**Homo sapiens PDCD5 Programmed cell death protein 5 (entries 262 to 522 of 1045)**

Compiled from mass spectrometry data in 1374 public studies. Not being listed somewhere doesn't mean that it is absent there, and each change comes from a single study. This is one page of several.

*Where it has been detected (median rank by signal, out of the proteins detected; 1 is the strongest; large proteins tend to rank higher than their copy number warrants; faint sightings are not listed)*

KM12C cells [no. 1100 of 6800 (1 study)]
dermal microvascular endothelial cells [no. 1100 of 6700 (2 studies, 320 to 2000)]
MOLM-13 cells [no. 970 of 4800 (4 studies, 420 to 1500)]
PL45 cells [no. 700 of 2500 (1 study)]
Mono-Mac-6 cells [no. 1100 of 6000 (1 study)]
AC16 cells [no. 1100 of 6500 (2 studies, 860 to 1400)]
OE33 cells [no. 950 of 4600 (2 studies, 280 to 1600)]
CD34+ hematopoietic stem/progenitor cells [no. 1200 of 7000 (1 study)]
KM12SM cells [no. 1100 of 6700 (1 study)]
pancreatic tumor [no. 1200 of 7600 (3 studies, 1100 to 1500)]
type 1 skeletal muscle fibers [no. 610 of 1900 (1 study)]
GAMG cells [no. 1200 of 7000 (2 studies, 730 to 1600)]
conventional CD4+ T cells [no. 770 of 3000 (1 study)]
prefrontal cortex [no. 1000 of 5100 (2 studies, 640 to 1400)]
pancreatic ductal adenocarcinoma xenograft (Homo sapiens with Mus musculus) [no. 750 of 2800 (1 study)]
glioblastoma cells [no. 1000 of 5000 (6 studies, 720 to 2000)]
mesenchymal stem cells [no. 1200 of 6800 (3 studies, 950 to 3000)]
HD-MB03 cells [no. 940 of 4300 (2 studies, 670 to 1200)]
GP2d cells [no. 1100 of 6200 (1 study)]
endometrium [no. 900 of 4000 (1 study)]
A375 cells [no. 1100 of 5600 (16 studies, middle half 660 to 1500)]
KGN cells [no. 920 of 4100 (3 studies, 700 to 1100)]
PEER cells [no. 830 of 3400 (1 study)]
iPSC-derived astrocytes (Homo sapiens with JC polyomavirus) [no. 1200 of 7600 (1 study)]
gastric cancer cell lines [no. 1200 of 7500 (1 study)]
neural retina [no. 410 of 810 (1 study)]
LPS141 cells [no. 1200 of 6600 (1 study)]
pericytes (Homo sapiens with Severe acute respiratory syndrome coronavirus 2) [no. 1200 of 6500 (1 study)]
ME-1 cells [no. 1100 of 5800 (1 study)]
DU145 cells [no. 1100 of 6200 (2 studies, 720 to 1600)]
patient-derived glioblastoma cells [no. 930 of 4100 (1 study)]
microglia [no. 1200 of 7200 (1 study)]
PNT1A cells [no. 1100 of 5300 (1 study)]
NIH:OVCAR-3 cells [no. 1000 of 4900 (1 study)]
epithelial cells [no. 780 of 2900 (1 study)]
bone marrow mesenchymal stem cells [no. 920 of 4000 (3 studies, 850 to 2600)]
activated CD4+ T cells [no. 860 of 3400 (1 study)]
SK-OV-3 cells [no. 860 of 3400 (6 studies, 62 to 2200)]
subcutaneous adipose tissue [no. 920 of 3900 (3 studies, 800 to 1800)]
KM12 cells [no. 1100 of 5500 (2 studies, 740 to 1400)]
MelJuSo cells [no. 1000 of 5000 (2 studies, 430 to 1700)]
U2OS cells [no. 1200 of 6400 (15 studies, middle half 860 to 1400)]
BxPC-3 cells [no. 850 of 3300 (3 studies, 840 to 890)]
hepatic progenitor cells [no. 860 of 3400 (1 study)]
EA.hy926 cells [no. 1300 of 7900 (2 studies, 890 to 1700)]
CD3+ T cells [no. 820 of 3100 (1 study)]
Caki-2 cells [no. 680 of 2100 (2 studies, 580 to 770)]
Huh7 cells (Homo sapiens with SARS coronavirus) [no. 1200 of 6500 (1 study)]
DLD-1 cells [no. 960 of 4200 (8 studies, middle half 750 to 1000)]
KYSE-270 cells [no. 1400 of 8300 (1 study)]
brain microvascular endothelial cells [no. 1000 of 4900 (5 studies, 960 to 1300)]
trophectoderm stem cells [no. 820 of 3000 (1 study)]
NB4 cells [no. 1000 of 4900 (2 studies)]
myoblasts [no. 770 of 2700 (2 studies, 530 to 1000)]
CD4+ CAR-T cells [no. 1100 of 5100 (1 study)]
Mast97 cells [no. 1400 of 8700 (1 study)]
KARPAS-45 cells [no. 870 of 3400 (1 study)]
ACH-3P cells [no. 770 of 2600 (1 study)]
HSB-2 cells [no. 870 of 3300 (1 study)]
NCI-H1568 cells [no. 1300 of 7200 (1 study)]
MEL202 R625G-DEG cells [no. 1300 of 7900 (1 study)]
blood [no. 360 of 580 (1 study)]
embryonic stem cells [no. 1300 of 7100 (6 studies, 520 to 2600)]
peripheral blood mononuclear cells [no. 1200 of 6100 (4 studies, 920 to 2100)]
MAST109 cells [no. 1400 of 8700 (1 study)]
bronchoalveolar lavage fluid [no. 580 of 1400 (2 studies, 330 to 830)]
451Lu cells [no. 960 of 4000 (1 study)]
colorectal cancer organoids [no. 1200 of 6200 (3 studies, 260 to 1300)]
T47D cells [no. 940 of 3800 (7 studies, 620 to 1900)]
giant cell tumor of bone cells [no. 1300 of 7000 (1 study)]
bronchoalveolar lavage fluid (Homo sapiens with Severe acute respiratory syndrome coronavirus 2) [no. 410 of 720 (1 study)]
lentoid bodies [no. 1400 of 8700 (1 study)]
Huh1 cells [no. 1200 of 5900 (2 studies, 440 to 1900)]
synovial fibroblasts [no. 980 of 4100 (2 studies, 270 to 1700)]
melanoma [no. 1300 of 7300 (3 studies, 940 to 1700)]
OCI-Ly1 cells [no. 1400 of 7900 (1 study)]
THP-1 cells [no. 1000 of 4400 (19 studies, middle half 650 to 1400)]
H4 neuroglioma cells [no. 910 of 3500 (1 study)]
cultured adipocytes [no. 1200 of 6000 (1 study)]
RPTEC/TERT1 cells [no. 900 of 3300 (2 studies, 870 to 930)]
RPE1 cells [no. 960 of 3800 (4 studies, 740 to 2500)]
JeKo-1 cells [no. 1200 of 5500 (1 study)]
CCRF-CEM cells [no. 940 of 3600 (1 study)]
HCT116 cells [no. 1100 of 5100 (34 studies, middle half 820 to 1500)]
cerebellar cortex [no. 530 of 1100 (2 studies, 220 to 840)]
SU.86.86 cells [no. 1400 of 7900 (1 study)]
pancreatic duct-like organoids [no. 1100 of 5200 (2 studies, 1000 to 1200)]
cerebral organoids [no. 1200 of 5700 (8 studies, middle half 940 to 1400)]
internal thoracic artery endothelial cells [no. 870 of 3000 (1 study)]
honeycomb cyst airway [no. 940 of 3500 (1 study)]
glioblastoma tumor [no. 890 of 3100 (1 study)]
neutrophils [no. 980 of 3800 (2 studies, 410 to 1500)]
type 2 skeletal muscle fibers [no. 700 of 1900 (1 study)]
myoblasts (Homo sapiens with Zika virus) [no. 920 of 3300 (1 study)]
head and neck squamous cell carcinoma tumor [no. 1600 of 9200 (1 study)]
A375R cells [no. 1200 of 5600 (1 study)]
OCI-AML3 cells [no. 1100 of 4300 (3 studies, 780 to 1200)]
HEL cells [no. 1200 of 5500 (1 study)]
iPSC-derived neuronal cells [no. 1400 of 7600 (1 study)]
neural stem cell spheroids [no. 840 of 2600 (1 study)]
UMRC-2 cells [no. 800 of 2400 (1 study)]
endometrial stromal cells [no. 580 of 1300 (1 study)]
induced regulatory T cells [no. 960 of 3500 (1 study)]
lymph node perfusate [no. 630 of 1500 (1 study)]
PC-3 cells [no. 1300 of 6600 (8 studies, middle half 970 to 1600)]
bone marrow stromal cells [no. 650 of 1600 (1 study)]
THP-1 cells (Homo sapiens with Semliki Forest virus) [no. 1200 of 4900 (1 study)]
IGROV1 cells [no. 1200 of 5200 (1 study)]
colon organoids [no. 1100 of 4800 (2 studies, 900 to 1400)]
ovarian tumor [no. 1400 of 7300 (3 studies, 1100 to 2900)]
urothelial tumor cells [no. 1000 of 3700 (1 study)]
Caco-2 cells (Homo sapiens with Severe acute respiratory syndrome coronavirus 2) [no. 1200 of 5100 (4 studies, 730 to 1500)]
SW1463 cells [no. 1500 of 8600 (1 study)]
MCF10A cells [no. 980 of 3400 (11 studies, middle half 630 to 1200)]
parietal cortex [no. 1000 of 3700 (1 study)]
induced neurons [no. 1300 of 5900 (5 studies, 810 to 1700)]
H1944 cells [no. 860 of 2700 (1 study)]
medulloblastoma tumor [no. 1500 of 8300 (1 study)]
KURAMOCHI cells [no. 1200 of 5100 (1 study)]
KCNR cells [no. 1600 of 8700 (1 study)]
medulloblastoma [no. 1500 of 7700 (2 studies)]
ES-2 cells [no. 1200 of 4800 (1 study)]
HFE145 cells [no. 820 of 2400 (1 study)]
A-498 cells [no. 1200 of 5300 (2 studies, 1000 to 1500)]
EGI-1 cells [no. 1300 of 5800 (1 study)]
white matter [no. 1000 of 3600 (3 studies, 900 to 2100)]
Huh7 cells [no. 1400 of 6900 (13 studies, middle half 590 to 1900)]
mature monocyte-derived dendritic cells (Homo sapiens with human herpesvirus 1) [no. 1000 of 3800 (1 study)]
hepatocyte-like cells [no. 980 of 3300 (1 study)]
SW1990 cells [no. 1400 of 7000 (1 study)]
lung airway cells [no. 660 of 1500 (1 study)]
MDA-MB-468 cells [no. 1300 of 5600 (5 studies, 380 to 1900)]
HFF-1 cells (Homo sapiens with Human betaherpesvirus 5) [no. 1200 of 5100 (1 study)]
C3A cells [no. 1000 of 3400 (1 study)]
fibroblasts [no. 1400 of 6800 (5 studies, 1300 to 2000)]
143B cells [no. 1200 of 4500 (1 study)]
mature monocyte-derived dendritic cells (Homo sapiens with human herpesvirus 2) [no. 1100 of 3800 (1 study)]
naive T cells [no. 1300 of 5400 (1 study)]
WPMY-1 cells [no. 960 of 3100 (1 study)]
aortic smooth muscle cells [no. 1300 of 5300 (1 study)]
pluripotent stem cell-derived neurons [no. 1100 of 4100 (1 study)]
cancer cell lines [no. 1400 of 6900 (2 studies, 1400 to 1500)]
SNU-475 cells [no. 560 of 1000 (1 study)]
HCA2 fibroblasts [no. 770 of 2000 (1 study)]
Ewing sarcoma xenograft tumors (Homo sapiens with Mus musculus) [no. 1300 of 5600 (1 study)]
skin-derived mast cells [no. 1100 of 4100 (1 study)]
HFF-1 cells [no. 1200 of 4700 (4 studies, 840 to 1700)]
RKO cells [no. 1300 of 5600 (8 studies, middle half 960 to 2400)]
iPSC-derived cardiomyocytes [no. 1200 of 4600 (8 studies, middle half 950 to 1600)]
HFF-1 cells (Homo sapiens with Monkeypox virus) [no. 980 of 3000 (1 study)]
amygdala [no. 730 of 1700 (1 study)]
SK-HEP-1 cells [no. 1100 of 3600 (1 study)]
T24 cells [no. 1200 of 4400 (4 studies, 270 to 1700)]
chronic lymphocytic leukemia cells [no. 1100 of 4000 (2 studies, 1000 to 1200)]
BT-549 cells [no. 1500 of 7000 (3 studies, 810 to 1800)]
dental pulp stem cells [no. 1200 of 4400 (1 study)]
granulosa cells [no. 1100 of 4000 (4 studies, 1100 to 2600)]
prostate tumor xenograft [no. 690 of 1500 (1 study)]
SK-MEL-2 cells [no. 1400 of 6600 (1 study)]
HepAD38 cells [no. 1200 of 4400 (1 study)]
left ventricle [no. 1300 of 5000 (5 studies, 760 to 1400)]
bone marrow mesenchymal progenitor cells [no. 1100 of 3500 (1 study)]
A549 cells (Homo sapiens with Human adenovirus C serotype 5) [no. 1300 of 5600 (1 study)]
dorsolateral prefrontal cortex [no. 960 of 2800 (1 study)]
alveolar type 2 epithelial cells [no. 910 of 2600 (1 study)]
ACHN cells [no. 1100 of 3400 (1 study)]
epidermis of skin equivalent [no. 1100 of 3700 (1 study)]
dermal fibroblasts [no. 1400 of 5700 (9 studies, middle half 1100 to 1400)]
SK-N-BE(2) cells (Homo sapiens with Human alphaherpesvirus 3) [no. 1300 of 5600 (1 study)]
coronary artery smooth muscle cells [no. 1100 of 3600 (2 studies, 1000 to 1200)]
small airway [no. 930 of 2600 (1 study)]
SK-N-SH cells (Homo sapiens with Japanese encephalitis virus) [no. 1000 of 3200 (1 study)]
bone marrow leukemic blasts [no. 840 of 2200 (1 study)]
right atrium [no. 1300 of 5200 (2 studies, 1300 to 1400)]
monocyte-derived mature dendritic cells (Homo sapiens with Human alphaherpesvirus 2) [no. 1100 of 3900 (1 study)]
left atrium [no. 1300 of 5300 (1 study)]
olfactory neuroepithelial cells [no. 980 of 2900 (1 study)]
podocytes [no. 900 of 2400 (1 study)]
AsPC-1 cells [no. 1200 of 4000 (3 studies, 1100 to 2500)]
RC-K8 cells [no. 1600 of 7800 (1 study)]
mitral valve [no. 790 of 1900 (2 studies, 510 to 1100)]
skeletal muscle [no. 900 of 2400 (12 studies, middle half 680 to 1200)]
HPAC cells [no. 900 of 2400 (3 studies, 780 to 2200)]
Huh7 cells (Homo sapiens with Severe acute respiratory syndrome coronavirus 2) [no. 1400 of 5900 (2 studies, 880 to 1900)]
temporal lobe [no. 1100 of 3800 (1 study)]
MKN45 cells [no. 900 of 2400 (1 study)]
SUIT-2 cells [no. 880 of 2300 (2 studies, 800 to 960)]
bronchial epithelial cells (Homo sapiens with Severe acute respiratory syndrome-related coronavirus) [no. 1400 of 5400 (1 study)]
spleen [no. 1000 of 3200 (1 study)]
cardiac microtissue [no. 1100 of 3300 (1 study)]
medulla oblongata [no. 1000 of 2900 (1 study)]
astrocytes [no. 1200 of 4000 (3 studies, 1100 to 2900)]
iPSC-derived podocytes [no. 1100 of 3400 (1 study)]
MCF7 cells [no. 1200 of 4400 (34 studies, middle half 960 to 1400)]
MO3.13 cells [no. 940 of 2600 (2 studies, 620 to 1300)]
cartilage chondrocytes [no. 1000 of 3100 (1 study)]
Huh7 cells (Homo sapiens with Poliovirus) [no. 790 of 1800 (1 study)]
hippocampus [no. 1200 of 4100 (4 studies, 730 to 2000)]
cardiac organoids [no. 1400 of 5200 (2 studies, 1200 to 1500)]
urothelial tumoroids [no. 1200 of 3800 (1 study)]
osteoblasts [no. 1600 of 7100 (1 study)]
LNCaP cells [no. 1500 of 6000 (7 studies, 600 to 2600)]
colon submucosa/wall [no. 1000 of 3000 (1 study)]
ERα-CALUX cells [no. 1300 of 4700 (1 study)]
SW48 cells [no. 1100 of 3400 (1 study)]
NCI-H2030 cells [no. 1400 of 5600 (2 studies, 1200 to 1700)]
A549-hACE2 cells [no. 1500 of 6700 (1 study)]
SK-N-SH cells [no. 1100 of 3300 (1 study)]
brain [no. 1300 of 4700 (5 studies, 1200 to 2900)]
monocytes [no. 1100 of 3400 (2 studies)]
SK-N-SH cells (Homo sapiens with West Nile virus) [no. 1100 of 3200 (1 study)]
adrenal gland [no. 1500 of 6300 (3 studies, 950 to 1600)]
THP-1 macrophages [no. 1300 of 4800 (9 studies, middle half 1200 to 1700)]
lung [no. 1400 of 5300 (6 studies, 1100 to 2600)]
Hs 766T cells [no. 930 of 2400 (2 studies, 910 to 960)]
infrarenal aorta [no. 920 of 2300 (1 study)]
pancreatic stellate cells [no. 1200 of 4200 (1 study)]
A549-hACE2 cells (Homo sapiens with Severe acute respiratory syndrome coronavirus 2) [no. 1600 of 6700 (1 study)]
CD8+ CAR-T cells [no. 1500 of 6400 (1 study)]
monocyte-derived mature dendritic cells (Homo sapiens with Human alphaherpesvirus 1) [no. 1200 of 3900 (1 study)]
Calu-3 cells [no. 1700 of 7400 (2 studies, 580 to 2700)]
intestine [no. 940 of 2400 (2 studies, 480 to 1400)]
HMC3 cells [no. 1700 of 8100 (2 studies, 670 to 2800)]
placental villi [no. 1100 of 3200 (1 study)]
Panc 10.05 cells [no. 1400 of 5500 (1 study)]
tumor [no. 1500 of 6200 (1 study)]
brainstem organoids [no. 1100 of 3000 (1 study)]
H441 cells [no. 1700 of 7600 (3 studies, 980 to 2400)]
bronchial epithelial cells (Homo sapiens with Severe acute respiratory syndrome coronavirus 2) [no. 1400 of 5400 (1 study)]
cultured cancer cells [no. 1800 of 8300 (1 study)]
trophoblast stem cells [no. 1400 of 5200 (2 studies, 1200 to 1600)]
H292 cells [no. 800 of 1700 (1 study)]
memory T cells [no. 1500 of 5500 (1 study)]
skeletal muscle myotubes [no. 1100 of 3400 (2 studies, 1000 to 1300)]
CD8+ T cells [no. 1000 of 2600 (3 studies, 480 to 1200)]
cultured breast cell line [no. 1600 of 6900 (1 study)]
choroid plexus organoids [no. 1600 of 6300 (1 study)]
premotor cortex [no. 1200 of 3700 (1 study)]
embryoid bodies [no. 1700 of 7200 (1 study)]
SW480 and SW620 cells [no. 1200 of 3700 (1 study)]
DKFZ-BT66 cells [no. 1500 of 5700 (1 study)]
K029A cells [no. 1600 of 6600 (1 study)]
SK-MEL-28 cells [no. 1700 of 7000 (2 studies, 930 to 2400)]
BT-20 cells [no. 1500 of 6000 (2 studies, 510 to 2600)]
1321N1 cells [no. 2100 of 11000 (1 study)]
LUHMES cells [no. 1400 of 4700 (2 studies, 420 to 2300)]
Burkitt lymphoma tumor [no. 1400 of 4900 (1 study)]
pancreatic neuroendocrine neoplasm [no. 1700 of 7000 (1 study)]
pancreatic cancer cell lines [no. 1200 of 3500 (1 study)]
Hep3B2.1-7 cells [no. 1600 of 6600 (1 study)]
triple-negative breast cancer cells [no. 970 of 2300 (1 study)]
high-grade glioma [no. 1200 of 3500 (2 studies, 580 to 1800)]
trophectoderm-like cells [no. 1900 of 8600 (1 study)]
LS1034 cells [no. 1800 of 7900 (1 study)]
HPAF-II cells [no. 1100 of 2700 (3 studies, 900 to 1300)]
adipose-derived stem cells [no. 1100 of 3100 (1 study)]
DKFZ-BT40 cells [no. 1500 of 5600 (1 study)]
Huh7 cells (Homo sapiens with Zika virus) [no. 870 of 1800 (1 study)]
skin fibroblasts [no. 1300 of 4100 (8 studies, middle half 820 to 1500)]
iPSC-derived neural stem cells [no. 800 of 1500 (1 study)]
HT-1080 cells [no. 1500 of 5000 (5 studies, 840 to 3100)]